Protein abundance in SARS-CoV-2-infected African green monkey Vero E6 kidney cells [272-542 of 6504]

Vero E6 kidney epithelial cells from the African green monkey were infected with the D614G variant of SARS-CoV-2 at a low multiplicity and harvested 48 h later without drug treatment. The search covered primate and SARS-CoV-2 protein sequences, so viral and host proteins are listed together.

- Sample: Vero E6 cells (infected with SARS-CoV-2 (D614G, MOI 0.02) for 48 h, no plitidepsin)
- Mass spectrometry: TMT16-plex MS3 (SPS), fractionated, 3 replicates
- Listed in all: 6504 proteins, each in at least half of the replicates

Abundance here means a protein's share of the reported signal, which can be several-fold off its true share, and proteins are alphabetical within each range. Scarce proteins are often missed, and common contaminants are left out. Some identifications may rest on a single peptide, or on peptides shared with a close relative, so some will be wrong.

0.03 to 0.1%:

| gene | protein name | organism |
| --- | --- | --- |
| AARS1 | Alanine--tRNA ligase, cytoplasmic | Homo sapiens |
| ABCE1 | ATP-binding cassette sub-family E member 1 | Homo sapiens |
| ACAA2 | 3-ketoacyl-CoA thiolase, mitochondrial | Pongo abelii |
| ACIN1 | Apoptotic chromatin condensation inducer in the nucleus | Homo sapiens |
| ACTN1 | Alpha-actinin-1 | Macaca fascicularis |
| ADAR | Double-stranded RNA-specific adenosine deaminase | Homo sapiens |
| ADH5 | Alcohol dehydrogenase class-3 | Homo sapiens |
| AFDN | Afadin | Homo sapiens |
| AFG3L2 | Mitochondrial inner membrane m-AAA protease component AFG3L2 | Homo sapiens |
| AGK | Acylglycerol kinase, mitochondrial | Homo sapiens |
| AGPS | Alkyldihydroxyacetonephosphate synthase, peroxisomal | Homo sapiens |
| AHNAK2 | Protein AHNAK2 | Homo sapiens |
| AIFM1 | Apoptosis-inducing factor 1, mitochondrial | Homo sapiens |
| AK2 | Adenylate kinase 2, mitochondrial | Homo sapiens |
| AK3 | GTP:AMP phosphotransferase AK3, mitochondrial | Pongo abelii |
| ANP32E | Acidic leucine-rich nuclear phosphoprotein 32 family member E | Homo sapiens |
| ANXA11 | Annexin A11 | Homo sapiens |
| AP3D1 | AP-3 complex subunit delta-1 | Homo sapiens |
| ARHGDIA | Rho GDP-dissociation inhibitor 1 | Homo sapiens |
| ARPC2 | Actin-related protein 2/3 complex subunit 2 | Homo sapiens |
| ATP1A1 | Sodium/potassium-transporting ATPase subunit alpha-1 | Pongo abelii |
| ATP2A2 | Sarcoplasmic/endoplasmic reticulum calcium ATPase 2 | Homo sapiens |
| ATP5F1C | ATP synthase F(1) complex subunit gamma, mitochondrial | Macaca fascicularis |
| ATP5MC3/ATP5MC2 | ATP synthase F(0) complex subunit C3, mitochondrial | Homo sapiens |
| ATP5MG | ATP synthase F(0) complex subunit g, mitochondrial | Homo sapiens |
| ATP5PD | ATP synthase peripheral stalk subunit d, mitochondrial | Homo sapiens |
| ATP6V1A | V-type proton ATPase catalytic subunit A | Homo sapiens |
| BAZ1B | Tyrosine-protein kinase BAZ1B | Homo sapiens |
| BCAP31 | B-cell receptor-associated protein 31 | Homo sapiens |
| BDH2 | Dehydrogenase/reductase SDR family member 6 | Homo sapiens |
| BLMH | Bleomycin hydrolase | Homo sapiens |
| BPNT1 | 3'(2'),5'-bisphosphate nucleotidase 1 | Homo sapiens |
| BZW1 | eIF5-mimic protein 2 | Homo sapiens |
| CALM2/CALM1/CALM3 | Calmodulin-2 | Homo sapiens |
| CAPN2 | Calpain-2 catalytic subunit | Macaca fascicularis |
| CAPZB | F-actin-capping protein subunit beta | Pongo abelii |
| CAST | Calpastatin | Homo sapiens |
| CCDC88A | Girdin | Homo sapiens |
| CCT6 | T-complex protein 1 subunit zeta | Homo sapiens |
| CDC37 | Hsp90 co-chaperone Cdc37 | Homo sapiens |
| CDC42BPB | Serine/threonine-protein kinase MRCK beta | Homo sapiens |
| CENPF | Centromere protein F | Homo sapiens |
| CHD4 | Chromodomain-helicase-DNA-binding protein 4 | Homo sapiens |
| CHERP | Calcium homeostasis endoplasmic reticulum protein | Homo sapiens |
| CISD1 | CDGSH iron-sulfur domain-containing protein 1 | Homo sapiens |
| CLIC1 | Chloride intracellular channel protein 1 | Homo sapiens |
| CLIP1 | CAP-Gly domain-containing linker protein 1 | Homo sapiens |
| CLUH | Clustered mitochondria protein homolog | Homo sapiens |
| CNOT1 | CCR4-NOT transcription complex subunit 1 | Homo sapiens |
| CNP | 2',3'-cyclic-nucleotide 3'-phosphodiesterase | Homo sapiens |
| COLGALT1 | Procollagen galactosyltransferase 1 | Homo sapiens |
| COPB1 | Coatomer subunit beta | Homo sapiens |
| COPG1 | Coatomer subunit gamma-1 | Homo sapiens |
| CRYBG1 | Beta/gamma crystallin domain-containing protein 1 | Homo sapiens |
| CSDE1 | Cold shock domain-containing protein E1 | Homo sapiens |
| CTNNA1 | Catenin alpha-1 | Homo sapiens |
| CTNND1 | Catenin delta-1 | Homo sapiens |
| CTPS1 | CTP synthase 1 | Homo sapiens |
| CTTN | Src substrate cortactin | Homo sapiens |
| DBN1 | Drebrin | Homo sapiens |
| DCTN1 | Dynactin subunit 1 | Homo sapiens |
| DDX1 | ATP-dependent RNA helicase DDX1 | Macaca fascicularis |
| DDX23 | Probable ATP-dependent RNA helicase DDX23 | Homo sapiens |
| DECR1 | 2,4-dienoyl-CoA reductase [(3E)-enoyl-CoA-producing], mitochondrial | Homo sapiens |
| DIAPH1 | Protein diaphanous homolog 1 | Homo sapiens |
| DLST | Dihydrolipoyllysine-residue succinyltransferase component of 2-oxoglutarate dehydrogenase complex, mitochondrial | Homo sapiens |
| DNAJA1 | DnaJ homolog subfamily A member 1 | Homo sapiens |
| DNAJC7 | DnaJ homolog subfamily C member 7 | Homo sapiens |
| DPYSL3 | Dihydropyrimidinase-related protein 3 | Homo sapiens |
| DSTN | Destrin | Homo sapiens |
| EEF1D | Elongation factor 1-delta | Macaca fascicularis |
| EFHD2 | EF-hand domain-containing protein D2 | Homo sapiens |
| EFL1 | Elongation factor-like GTPase 1 | Homo sapiens |
| EIF2S1 | Eukaryotic translation initiation factor 2 subunit 1 | Homo sapiens |
| EIF2S2 | Eukaryotic translation initiation factor 2 subunit 2 | Homo sapiens |
| EIF3B | Eukaryotic translation initiation factor 3 subunit B | Homo sapiens |
| EIF3I | Eukaryotic translation initiation factor 3 subunit I | Homo sapiens |
| EIF4A1 | Eukaryotic initiation factor 4A-I | Homo sapiens |
| EIF4A3 | Eukaryotic initiation factor 4A-III | Homo sapiens |
| EIF4B | Eukaryotic translation initiation factor 4B | Homo sapiens |
| EIF4G2 | Eukaryotic translation initiation factor 4 gamma 2 | Homo sapiens |
| EML4 | Echinoderm microtubule-associated protein-like 4 | Homo sapiens |
| EPB41L1 | Band 4.1-like protein 1 | Homo sapiens |
| EPB41L2 | Band 4.1-like protein 2 | Homo sapiens |
| ERC1 | ELKS/Rab6-interacting/CAST family member 1 | Homo sapiens |
| ERP29 | Endoplasmic reticulum resident protein 29 | Homo sapiens |
| ERP44 | Endoplasmic reticulum resident protein 44 | Homo sapiens |
| ETF1 | Eukaryotic peptide chain release factor subunit 1 | Homo sapiens |
| ETFB | Electron transfer flavoprotein subunit beta | Homo sapiens |
| FAM120A | Constitutive coactivator of PPAR-gamma-like protein 1 | Homo sapiens |
| FKBP4 | Peptidyl-prolyl cis-trans isomerase FKBP4 | Homo sapiens |
| FLII | Protein flightless-1 homolog | Homo sapiens |
| FXR1 | RNA-binding protein FXR1 | Homo sapiens |
| GARS1 | Glycine--tRNA ligase | Pongo abelii |
| GEMIN5 | Gem-associated protein 5 | Homo sapiens |
| GLRX3 | Glutaredoxin-3 | Homo sapiens |
| GNB2L1 | Small ribosomal subunit protein RACK1 | Homo sapiens |
| GOLGA4 | Golgin subfamily A member 4 | Homo sapiens |
| GOLGB1 | Golgin subfamily B member 1 | Homo sapiens |
| GOT1 | Aspartate aminotransferase, cytoplasmic | Macaca fascicularis |
| GSN | Gelsolin | Homo sapiens |
| GTPBP4 | GTP-binding protein 4 | Homo sapiens |
| H1-10 | Histone H1.10 | Homo sapiens |
| H2AZ1/H2AZ2 | Histone H2A.Z | Homo sapiens |
| HCFC1 | Host cell factor 1 | Homo sapiens |
| HINT1 | Adenosine 5'-monophosphoramidase HINT1 | Homo sapiens |
| HIP1 | Huntingtin-interacting protein 1 | Homo sapiens |
| HK2 | Hexokinase-2 | Homo sapiens |
| HNRNPC | Heterogeneous nuclear ribonucleoproteins C1/C2 | Homo sapiens |
| HNRNPDL | Heterogeneous nuclear ribonucleoprotein D-like | Homo sapiens |
| HNRNPF | Heterogeneous nuclear ribonucleoprotein F | Homo sapiens |
| HNRNPH3 | Heterogeneous nuclear ribonucleoprotein H3 | Homo sapiens |
| HNRNPR | Heterogeneous nuclear ribonucleoprotein R | Homo sapiens |
| HNRNPUL1 | Heterogeneous nuclear ribonucleoprotein U-like protein 1 | Homo sapiens |
| HPRT1 | Hypoxanthine-guanine phosphoribosyltransferase | Homo sapiens |
| HSPG2 | Basement membrane-specific heparan sulfate proteoglycan core protein | Homo sapiens |
| HUWE1 | E3 ubiquitin-protein ligase HUWE1 | Homo sapiens |
| HYOU1 | Hypoxia up-regulated protein 1 | Homo sapiens |
| IDH2 | Isocitrate dehydrogenase [NADP], mitochondrial | Macaca fascicularis |
| IGF2BP2 | Insulin-like growth factor 2 mRNA-binding protein 2 | Homo sapiens |
| IGF2BP3 | Insulin-like growth factor 2 mRNA-binding protein 3 | Homo sapiens |
| ILF2 | Interleukin enhancer-binding factor 2 | Homo sapiens |
| IPO7 | Importin-7 | Homo sapiens |
| ITGA3 | Integrin alpha-3 | Homo sapiens |
| ITPR3 | Inositol 1,4,5-trisphosphate-gated calcium channel ITPR3 | Homo sapiens |
| KARS1 | Lysine--tRNA ligase | Homo sapiens |
| LAP3 | Cytosol aminopeptidase | Homo sapiens |
| LDHB | L-lactate dehydrogenase B chain | Pan troglodytes |
| LETM1 | Mitochondrial proton/calcium exchanger protein | Homo sapiens |
| LMNB2 | Lamin-B2 | Homo sapiens |
| LRP1 | Prolow-density lipoprotein receptor-related protein 1 | Homo sapiens |
| LTA4H | Leukotriene A-4 hydrolase | Homo sapiens |
| LUZP1 | Leucine zipper protein 1 | Homo sapiens |
| MANF | Mesencephalic astrocyte-derived neurotrophic factor | Homo sapiens |
| MAPRE1 | Microtubule-associated protein RP/EB family member 1 | Homo sapiens |
| MAT2A | S-adenosylmethionine synthase isoform type-2 | Homo sapiens |
| MCM2 | DNA replication licensing factor MCM2 | Homo sapiens |
| MCM6 | DNA replication licensing factor MCM6 | Homo sapiens |
| MCM7 | DNA replication licensing factor MCM7 | Homo sapiens |
| MKI67 | Proliferation marker protein Ki-67 | Homo sapiens |
| MSH2 | DNA mismatch repair protein Msh2 | Chlorocebus sabaeus |
| MSH6 | DNA mismatch repair protein Msh6 | Homo sapiens |
| MTDH | Protein LYRIC | Homo sapiens |
| MTREX | Exosome RNA helicase MTR4 | Homo sapiens |
| MYO1B | Unconventional myosin-Ib | Homo sapiens |
| MYO1C | Unconventional myosin-Ic | Homo sapiens |
| MYO1E | Unconventional myosin-Ie | Homo sapiens |
| MYO6 | Unconventional myosin-VI | Homo sapiens |
| NAA15 | N-alpha-acetyltransferase 15, NatA auxiliary subunit | Homo sapiens |
| NAP1L1 | Nucleosome assembly protein 1-like 1 | Homo sapiens |
| NASP | Nuclear autoantigenic sperm protein | Homo sapiens |
| NCKAP1 | Nck-associated protein 1 | Homo sapiens |
| NF1 | Neurofibromin | Homo sapiens |
| NMT1 | Glycylpeptide N-tetradecanoyltransferase 1 | Homo sapiens |
| NNT | NAD(P) transhydrogenase, mitochondrial | Homo sapiens |
| NUP133 | Nuclear pore complex protein Nup133 | Homo sapiens |
| NUP155 | Nuclear pore complex protein Nup155 | Homo sapiens |
| NUP205 | Nuclear pore complex protein Nup205 | Homo sapiens |
| NUP98 | Nuclear pore complex protein Nup98-Nup96 | Homo sapiens |
| P4HA1 | Prolyl 4-hydroxylase subunit alpha-1 | Homo sapiens |
| PARK7 | Parkinson disease protein 7 homolog | Chlorocebus sabaeus |
| PCBP1 | Poly(rC)-binding protein 1 | Homo sapiens |
| PDHA1 | Pyruvate dehydrogenase E1 component subunit alpha, somatic form, mitochondrial | Homo sapiens |
| PDHB | Pyruvate dehydrogenase E1 component subunit beta, mitochondrial | Homo sapiens |
| PDIA6 | Protein disulfide-isomerase A6 | Homo sapiens |
| PDS5A | Sister chromatid cohesion protein PDS5 homolog A | Homo sapiens |
| PDS5B | Sister chromatid cohesion protein PDS5 homolog B | Homo sapiens |
| PES1 | Pescadillo homolog | Homo sapiens |
| PGM1 | Phosphoglucomutase-1 | Macaca fascicularis |
| PLP2 | Proteolipid protein 2 | Homo sapiens |
| PLS3 | Plastin-3 | Homo sapiens |
| PNPT1 | Polyribonucleotide nucleotidyltransferase 1, mitochondrial | Pongo abelii |
| POLR2A | DNA-directed RNA polymerase II subunit RPB1 | Homo sapiens |
| PPP1R12A | Protein phosphatase 1 regulatory subunit 12A | Homo sapiens |
| PPP2R1A | Serine/threonine-protein phosphatase 2A 65 kDa regulatory subunit A alpha isoform | Homo sapiens |
| PRDX3 | Thioredoxin-dependent peroxide reductase, mitochondrial | Pongo abelii |
| PRDX5 | Peroxiredoxin-5, mitochondrial | Chlorocebus sabaeus |
| PREP | Prolyl endopeptidase | Homo sapiens |
| PRPF19 | Pre-mRNA-processing factor 19 | Homo sapiens |
| PRPF3 | U4/U6 small nuclear ribonucleoprotein Prp3 | Homo sapiens |
| PRRC2C | Protein PRRC2C | Homo sapiens |
| PSIP1 | PC4 and SFRS1-interacting protein | Homo sapiens |
| PSMA2 | Proteasome subunit alpha type-2 | Homo sapiens |
| PSMA3 | Proteasome subunit alpha type-3 | Homo sapiens |
| PSMB2 | Proteasome subunit beta type-2 | Homo sapiens |
| PSMB5 | Proteasome subunit beta type-5 | Homo sapiens |
| PSMC2 | 26S proteasome regulatory subunit 7 | Homo sapiens |
| PSMC3 | 26S proteasome regulatory subunit 6A | Homo sapiens |
| PSMC4 | 26S proteasome regulatory subunit 6B | Homo sapiens |
| PSMC5 | 26S proteasome regulatory subunit 8 | Homo sapiens |
| PSMC6 | 26S proteasome regulatory subunit 10B | Homo sapiens |
| PSMD13 | 26S proteasome non-ATPase regulatory subunit 13 | Homo sapiens |
| PTPN11 | Tyrosine-protein phosphatase non-receptor type 11 | Homo sapiens |
| PYGB | Glycogen phosphorylase, brain form | Homo sapiens |
| RAB14 | Ras-related protein Rab-14 | Homo sapiens |
| RAB7A | Ras-related protein Rab-7a | Homo sapiens |
| RAD23B | UV excision repair protein RAD23 homolog B | Homo sapiens |
| RAD50 | DNA repair protein RAD50 | Homo sapiens |
| RANGAP1 | Ran GTPase-activating protein 1 | Homo sapiens |
| RBM14 | RNA-binding protein 14 | Homo sapiens |
| RBM28 | RNA-binding protein 28 | Homo sapiens |
| RBMX | RNA-binding motif protein, X chromosome | Homo sapiens |
| RCC2 | Protein RCC2 | Homo sapiens |
| RNPEP | Aminopeptidase B | Homo sapiens |
| RPL19 | Large ribosomal subunit protein eL19 | Homo sapiens |
| RPL31 | Large ribosomal subunit protein eL31 | Homo sapiens |
| RPL32 | Large ribosomal subunit protein eL32 | Homo sapiens |
| RPL36A | Large ribosomal subunit protein eL42 | Homo sapiens |
| RPL6 | Large ribosomal subunit protein eL6 | Homo sapiens |
| RPL9 | Large ribosomal subunit protein uL6 | Homo sapiens |
| RPLP0 | Large ribosomal subunit protein uL10 | Homo sapiens |
| RPS13 | Small ribosomal subunit protein uS15 | Homo sapiens |
| RPS15A | Small ribosomal subunit protein uS8 | Homo sapiens |
| RPS16 | Small ribosomal subunit protein uS9 | Homo sapiens |
| RPS19 | Small ribosomal subunit protein eS19 | Homo sapiens |
| RPS20 | Small ribosomal subunit protein uS10 | Homo sapiens |
| RPS23 | Small ribosomal subunit protein uS12 | Homo sapiens |
| RPS7 | Small ribosomal subunit protein eS7 | Homo sapiens |
| RPS9 | Small ribosomal subunit protein uS4 | Homo sapiens |
| RRM1 | Ribonucleoside-diphosphate reductase large subunit | Homo sapiens |
| RRP12 | RRP12-like protein | Homo sapiens |
| RSL1D1 | Ribosomal L1 domain-containing protein 1 | Homo sapiens |
| RTCB | RNA-splicing ligase RtcB homolog | Macaca fascicularis |
| RTRAF | RNA transcription, translation and transport factor protein | Homo sapiens |
| RUVBL1 | RuvB-like 1 | Homo sapiens |
| RUVBL2 | RuvB-like 2 | Homo sapiens |
| SAE1 | SUMO-activating enzyme subunit 1 | Homo sapiens |
| SCIN | Scinderin | Homo sapiens |
| SEC31A | Protein transport protein Sec31A | Homo sapiens |
| SERBP1 | SERPINE1 mRNA-binding protein 1 | Homo sapiens |
| SF3A1 | Splicing factor 3A subunit 1 | Homo sapiens |
| SLC25A3 | Solute carrier family 25 member 3 | Homo sapiens |
| SLC25A5 | ADP/ATP translocase 2 | Homo sapiens |
| SLC3A2 | Amino acid transporter heavy chain SLC3A2 | Homo sapiens |
| SLC4A4 | Electrogenic sodium bicarbonate cotransporter 1 | Homo sapiens |
| SMCHD1 | Structural maintenance of chromosomes flexible hinge domain-containing protein 1 | Homo sapiens |
| SNRNP70 | U1 small nuclear ribonucleoprotein 70 kDa | Homo sapiens |
| SNRPD2 | Small nuclear ribonucleoprotein Sm D2 | Homo sapiens |
| SNRPG/SNRPGP15 | Small nuclear ribonucleoprotein G | Homo sapiens |
| SRP72 | Signal recognition particle subunit SRP72 | Homo sapiens |
| SRSF1 | Serine/arginine-rich splicing factor 1 | Homo sapiens |
| SSB | Lupus La protein | Homo sapiens |
| STT3A | Dolichyl-diphosphooligosaccharide--protein glycosyltransferase subunit STT3A | Homo sapiens |
| SUCLG2 | Succinate--CoA ligase [GDP-forming] subunit beta, mitochondrial | Homo sapiens |
| SUGT1 | Protein SGT1 homolog | Homo sapiens |
| SUMO1 | Small ubiquitin-related modifier 1 | Homo sapiens |
| SUPV3L1 | ATP-dependent RNA helicase SUPV3L1, mitochondrial | Homo sapiens |
| SYNCRIP | Heterogeneous nuclear ribonucleoprotein Q | Homo sapiens |
| TES | Testin | Chlorocebus sabaeus |
| TGM2 | Protein-glutamine gamma-glutamyltransferase 2 | Homo sapiens |
| THRAP3 | Thyroid hormone receptor-associated protein 3 | Homo sapiens |
| TJP1 | Tight junction protein 1 | Homo sapiens |
| TOP2B | DNA topoisomerase 2-beta | Homo sapiens |
| TP53BP1 | TP53-binding protein 1 | Homo sapiens |
| TPM1 | Tropomyosin alpha-1 chain | Homo sapiens |
| TRAP1 | Heat shock protein 75 kDa, mitochondrial | Homo sapiens |
| TXNDC5 | Thioredoxin domain-containing protein 5 | Homo sapiens |
| UACA | Uveal autoantigen with coiled-coil domains and ankyrin repeats | Homo sapiens |
| UBE2N | Ubiquitin-conjugating enzyme E2 N | Homo sapiens |
| UGP2 | UTP--glucose-1-phosphate uridylyltransferase | Homo sapiens |
| UPF1 | Regulator of nonsense transcripts 1 | Homo sapiens |
| USP14 | Ubiquitin carboxyl-terminal hydrolase 14 | Pan troglodytes |
| USP7 | Ubiquitin carboxyl-terminal hydrolase 7 | Homo sapiens |
| UTP20 | Small subunit processome component 20 homolog | Homo sapiens |
| VDAC1 | Non-selective voltage-gated ion channel VDAC1 | Homo sapiens |
| VDAC2 | Non-selective voltage-gated ion channel VDAC2 | Homo sapiens |
| VPS13C | Intermembrane lipid transfer protein VPS13C | Homo sapiens |
| VWA8 | von Willebrand factor A domain-containing protein 8 | Homo sapiens |
| XRN2 | 5'-3' exoribonuclease 2 | Homo sapiens |
| YBX1 | Y-box-binding protein 1 | Homo sapiens |
| YWHAQ | 14-3-3 protein theta | Homo sapiens |